Lamin B receptor (LBR) in Canis lupus [E2QV27]

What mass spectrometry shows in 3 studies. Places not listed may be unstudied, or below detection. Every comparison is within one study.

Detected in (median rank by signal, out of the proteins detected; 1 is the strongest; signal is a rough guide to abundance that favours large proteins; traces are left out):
* endothelial colony-forming cells | #1900 of 7200 (1 study)

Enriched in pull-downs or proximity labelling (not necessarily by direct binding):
* OSBP-TurboID vs wild-type cells without TurboID, in streptavidin pull-downs from canine MDCK cells stably expressing OSBP-TurboID-HA vs streptavidin pull-downs from wild-type canine MDCK cells without TurboID: 21-fold (n=3)
* claudin 1 pull-down vs GFP alone, in anti-GFP pull-downs from MDCK-C7 cells expressing tagged human claudins or GFP: 3.6-fold (n=4)
* claudin 10b pull-down vs GFP alone, in anti-GFP pull-downs from MDCK-C7 cells expressing tagged human claudins or GFP: 3.9-fold (n=4)
* claudin 11 pull-down vs GFP alone, in anti-GFP pull-downs from MDCK-C7 cells expressing tagged human claudins or GFP: 2.6-fold (n=4)
* claudin 12 pull-down vs GFP alone, in anti-GFP pull-downs from MDCK-C7 cells expressing tagged human claudins or GFP: 3-fold (n=4); this study has 7 more such comparisons